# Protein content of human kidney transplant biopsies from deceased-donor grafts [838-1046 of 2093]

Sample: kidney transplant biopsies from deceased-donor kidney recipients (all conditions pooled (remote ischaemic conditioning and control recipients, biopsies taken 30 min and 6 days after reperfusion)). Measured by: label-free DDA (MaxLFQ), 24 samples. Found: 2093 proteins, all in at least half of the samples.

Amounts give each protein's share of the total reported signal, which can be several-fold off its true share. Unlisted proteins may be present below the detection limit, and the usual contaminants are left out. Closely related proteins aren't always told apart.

| Gene | Accession | Amount (ppm) | Seen in |
| --- | --- | --- | --- |
| H1-0 | P07305 | 83 | 24/24 |
| HNRNPDL | O14979 | 83 | 23/24 |
| GMPR2 | Q9P2T1 | 83 | 24/24 |
| GLA | P06280 | 82 | 24/24 |
| NDUFA4 | O00483 | 82 | 24/24 |
| RPL12 | P30050 | 82 | 24/24 |
| PSAT1 | Q9Y617 | 82 | 23/24 |
| PDLIM5 | Q96HC4 | 82 | 24/24 |
| CDC37 | Q16543 | 82 | 24/24 |
| SNRPD3 | P62318 | 81 | 24/24 |
| PAWR | Q96IZ0 | 81 | 24/24 |
| S100A13 | Q99584 | 81 | 24/24 |
| DYNC1I2 | Q13409 | 81 | 24/24 |
| PGRMC1 | O00264 | 81 | 24/24 |
| NUDC | Q9Y266 | 81 | 24/24 |
| HNRNPD | Q14103 | 81 | 24/24 |
| CFL2 | Q9Y281 | 80 | 24/24 |
| EIF3I | Q13347 | 80 | 24/24 |
| CHCHD4 | Q8N4Q1 | 80 | 23/24 |
| FTH1 | P02794 | 80 | 24/24 |
| IGHV1-46 | P01743 | 80 | 23/24 |
| CHMP1B | Q7LBR1 | 79 | 24/24 |
| COX7A2 | P14406 | 79 | 22/24 |
| ALYREF | Q86V81 | 79 | 23/24 |
| HBD | P02042 | 79 | 21/24 |
| GLB1 | P16278 | 79 | 23/24 |
| NASP | P49321 | 78 | 24/24 |
| SNX2 | O60749 | 78 | 24/24 |
| CGN | Q9P2M7 | 78 | 24/24 |
| UBQLN1 | Q9UMX0 | 78 | 24/24 |
| XRCC6 | P12956 | 78 | 24/24 |
| CACYBP | Q9HB71 | 78 | 24/24 |
| RAB5C | P51148 | 78 | 24/24 |
| UBE2N/UBE2NL | P61088 | 77 | 24/24 |
| PKM | P14618 | 77 | 24/24 |
| CROCC | Q5TZA2 | 77 | 24/24 |
| CCT4 | P50991 | 77 | 24/24 |
| PA2G4 | Q9UQ80 | 77 | 24/24 |
| XRCC5 | P13010 | 77 | 24/24 |
| MYDGF | Q969H8 | 76 | 22/24 |
| SIAE | Q9HAT2 | 76 | 24/24 |
| SLC25A5 | P05141 | 75 | 24/24 |
| TRIM28 | Q13263 | 75 | 24/24 |
| TJP2 | Q9UDY2 | 75 | 24/24 |
| SHMT2 | P34897 | 74 | 24/24 |
| CHP1 | Q99653 | 74 | 24/24 |
| EFHD2 | Q96C19 | 74 | 23/24 |
| ANXA7 | P20073 | 74 | 24/24 |
| RAB6A/RAB6B | P20340 | 74 | 22/24 |
| NENF | Q9UMX5 | 74 | 24/24 |
| HPD | P32754 | 74 | 23/24 |
| DLAT | P10515 | 74 | 24/24 |
| CCT8 | P50990 | 73 | 24/24 |
| SAA1 | P0DJI8 | 73 | 24/24 |
| PPP2R1A | P30153 | 72 | 24/24 |
| RCN2 | Q14257 | 72 | 24/24 |
| COA6 | Q5JTJ3 | 72 | 24/24 |
| ACIN1 | Q9UKV3 | 72 | 24/24 |
| XPNPEP2 | O43895 | 72 | 21/24 |
| PPP1R2/PPP1R2B | P41236 | 71 | 24/24 |
| PSMD9 | O00233 | 71 | 24/24 |
| PAFAH1B1 | P43034 | 71 | 24/24 |
| FHL1 | Q13642 | 71 | 21/24 |
| GMFB | P60983 | 71 | 24/24 |
| SAFB | Q15424 | 70 | 24/24 |
| SAFB2 | Q14151 | 70 | 24/24 |
| ADRM1 | Q16186 | 70 | 24/24 |
| SGTA | O43765 | 70 | 24/24 |
| KHDRBS1 | Q07666 | 70 | 24/24 |
| NDUFS5 | O43920 | 69 | 23/24 |
| IGKV2D-28/IGKV2-28/IGKV2D-40 | P01615 | 69 | 23/24 |
| NFU1 | Q9UMS0 | 69 | 24/24 |
| HGD | Q93099 | 69 | 23/24 |
| RAB1A | P62820 | 69 | 24/24 |
| HS1BP3 | Q53T59 | 69 | 24/24 |
| FTCD | O95954 | 68 | 22/24 |
| EIF3G | O75821 | 68 | 24/24 |
| IST1 | P53990 | 68 | 24/24 |
| MCEE | Q96PE7 | 68 | 24/24 |
| H2BC13/H2BC14/H2BC15/… | Q99880 | 68 | 22/24 |
| CUTA | O60888 | 68 | 23/24 |
| CTSS | P25774 | 68 | 24/24 |
| MTPN | P58546 | 67 | 24/24 |
| CDH6 | P55285 | 67 | 23/24 |
| KIF5B | P33176 | 67 | 24/24 |
| S100A10 | P60903 | 67 | 24/24 |
| NDUFB9 | Q9Y6M9 | 67 | 22/24 |
| ARPC3 | O15145 | 67 | 24/24 |
| UBE2L3 | P68036 | 67 | 24/24 |
| NAP1L1 | P55209 | 67 | 23/24 |
| PCNP | Q8WW12 | 66 | 22/24 |
| FDX1 | P10109 | 66 | 23/24 |
| ATP6V1F | Q16864 | 66 | 24/24 |
| RSU1 | Q15404 | 66 | 24/24 |
| EPS8L2 | Q9H6S3 | 66 | 24/24 |
| CTBS | Q01459 | 66 | 24/24 |
| KIAA1191 | Q96A73 | 66 | 23/24 |
| FNBP1L | Q5T0N5 | 65 | 24/24 |
| HPCAL1/HPCA | P37235 | 65 | 24/24 |
| SUB1 | P53999 | 65 | 24/24 |
| TSTD1 | Q8NFU3 | 65 | 24/24 |
| EIF4G1 | Q04637 | 65 | 24/24 |
| PSMC6 | P62333 | 65 | 24/24 |
| TUBA4A | P68366 | 64 | 24/24 |
| PPM1A | P35813 | 64 | 24/24 |
| USP5 | P45974 | 64 | 24/24 |
| PXN | P49023 | 64 | 24/24 |
| SCRN1 | Q12765 | 64 | 24/24 |
| LMO7 | Q8WWI1 | 64 | 24/24 |
| LRRC47 | Q8N1G4 | 64 | 24/24 |
| DECR2 | Q9NUI1 | 64 | 22/24 |
| PSME2 | Q9UL46 | 64 | 24/24 |
| ISYNA1 | Q9NPH2 | 63 | 24/24 |
| GANAB | Q14697 | 63 | 24/24 |
| MUC1 | P15941 | 63 | 24/24 |
| WARS1 | P23381 | 63 | 24/24 |
| ACTR3 | P61158 | 63 | 23/24 |
| RPL23A | P62750 | 63 | 24/24 |
| HMGB1/HMGB1P1 | P09429 | 63 | 24/24 |
| GALNS | P34059 | 63 | 24/24 |
| C5 | P01031 | 62 | 24/24 |
| MAP1B | P46821 | 62 | 24/24 |
| TCEAL3 | Q969E4 | 62 | 24/24 |
| PEX19 | P40855 | 62 | 24/24 |
| S100A1 | P23297 | 62 | 23/24 |
| ATP5PB | P24539 | 62 | 24/24 |
| PDCD5 | O14737 | 62 | 24/24 |
| CAPS | Q13938 | 62 | 24/24 |
| SRP9 | P49458 | 62 | 24/24 |
| RPS21 | P63220 | 61 | 21/24 |
| ARL3 | P36405 | 61 | 24/24 |
| DIABLO | Q9NR28 | 61 | 22/24 |
| RBPMS | Q93062 | 61 | 24/24 |
| FKBP3 | Q00688 | 61 | 24/24 |
| PHKA1 | P46020 | 61 | 21/24 |
| FMO1 | Q01740 | 61 | 21/24 |
| AKR7A3 | O95154 | 61 | 23/24 |
| STRAP | Q9Y3F4 | 60 | 24/24 |
| MRRF | Q96E11 | 60 | 21/24 |
| SRSF9 | Q13242 | 60 | 24/24 |
| HDLBP | Q00341 | 60 | 24/24 |
| SCPEP1 | Q9HB40 | 60 | 24/24 |
| SDF4 | Q9BRK5 | 59 | 24/24 |
| SNX12 | Q9UMY4 | 59 | 24/24 |
| NAPSA | O96009 | 59 | 22/24 |
| CDC42 | P60953 | 59 | 24/24 |
| NUCB2 | P80303 | 58 | 24/24 |
| OGDH | Q02218 | 58 | 23/24 |
| MYLK | Q15746 | 58 | 24/24 |
| CSDE1 | O75534 | 58 | 24/24 |
| SPP1 | P10451 | 58 | 24/24 |
| VBP1 | P61758 | 58 | 24/24 |
| CALU | O43852 | 57 | 24/24 |
| RPS11 | P62280 | 57 | 24/24 |
| ANP32B | Q92688 | 57 | 23/24 |
| MAN2B1 | O00754 | 57 | 24/24 |
| SMIM24 | O75264 | 57 | 23/24 |
| FABP5 | Q01469 | 57 | 23/24 |
| HSPB6 | O14558 | 56 | 24/24 |
| ARPC5 | O15511 | 56 | 24/24 |
| HNMT | P50135 | 56 | 24/24 |
| UGDH | O60701 | 56 | 24/24 |
| C8A | P07357 | 56 | 24/24 |
| ECHDC2 | Q86YB7 | 56 | 23/24 |
| ARSB | P15848 | 56 | 23/24 |
| SPAG9 | O60271 | 56 | 24/24 |
| AUH | Q13825 | 56 | 24/24 |
| MACF1 | Q9UPN3 | 55 | 24/24 |
| DYNLRB1 | Q9NP97 | 55 | 24/24 |
| BSG | P35613 | 55 | 24/24 |
| DPEP1 | P16444 | 55 | 23/24 |
| TPD52 | P55327 | 55 | 23/24 |
| PEA15 | Q15121 | 55 | 24/24 |
| G3BP2 | Q9UN86 | 54 | 24/24 |
| TGM2 | P21980 | 54 | 24/24 |
| TFAM | Q00059 | 54 | 24/24 |
| H2AZ2/H2AZ1 | Q71UI9 | 54 | 24/24 |
| RPS3A | P61247 | 54 | 24/24 |
| ITGA1 | P56199 | 54 | 24/24 |
| IGLV3-25 | P01717 | 54 | 21/24 |
| ELOB | Q15370 | 54 | 24/24 |
| ADIRF | Q15847 | 53 | 24/24 |
| TMPO | P42167 | 53 | 24/24 |
| RPL3 | P39023 | 53 | 24/24 |
| CBX3 | Q13185 | 53 | 23/24 |
| AKR1C1/AKR1C2 | Q04828 | 53 | 24/24 |
| DDX3X/DDX3Y | O00571 | 52 | 24/24 |
| PPT1 | P50897 | 52 | 24/24 |
| DDX1 | Q92499 | 52 | 24/24 |
| PALM3 | A6NDB9 | 52 | 24/24 |
| PGLS | O95336 | 52 | 23/24 |
| HSD17B4 | P51659 | 52 | 24/24 |
| NIPSNAP3A | Q9UFN0 | 52 | 21/24 |
| GLRX5 | Q86SX6 | 51 | 23/24 |
| APOC3 | P02656 | 51 | 24/24 |
| EPB41 | P11171 | 51 | 17/24 |
| PSMB5 | P28074 | 51 | 24/24 |
| SMPDL3A | Q92484 | 51 | 24/24 |
| PLEKHA6 | Q9Y2H5 | 50 | 23/24 |
| CORO1C | Q9ULV4 | 50 | 24/24 |
| PLIN3 | O60664 | 50 | 24/24 |
| GOLGA2 | Q08379 | 50 | 24/24 |
| STOM | P27105 | 50 | 23/24 |
| SLC23A1 | Q9UHI7 | 50 | 23/24 |
| SCIN | Q9Y6U3 | 50 | 24/24 |
| F10 | P00742 | 50 | 14/24 |
| NEXN | Q0ZGT2 | 49 | 23/24 |
| DCTN1 | Q14203 | 49 | 24/24 |
| ALDH5A1 | P51649 | 49 | 21/24 |